Title: CCAR2 Cell cycle and apoptosis regulator 2 in Canis lupus

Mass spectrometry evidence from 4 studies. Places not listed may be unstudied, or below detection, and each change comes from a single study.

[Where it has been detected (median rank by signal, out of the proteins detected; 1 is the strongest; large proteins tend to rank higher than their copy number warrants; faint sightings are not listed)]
- mammary tumor  rank 430 of 2000 (1 study)
- endothelial colony-forming cells  rank 960 of 7200 (1 study)
- MDCK cells (Canis lupus familiaris with Influenza A virus)  rank 480 of 1300 (1 study)
- SI-6 cells (Canis lupus familiaris with Influenza A virus)  rank 490 of 1300 (1 study)

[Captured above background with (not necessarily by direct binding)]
- OSBP-TurboID vs wild-type cells without TurboID, in streptavidin pull-downs from canine MDCK cells stably expressing OSBP-TurboID-HA vs streptavidin pull-downs from wild-type canine MDCK cells without TurboID: 6-fold (n=3)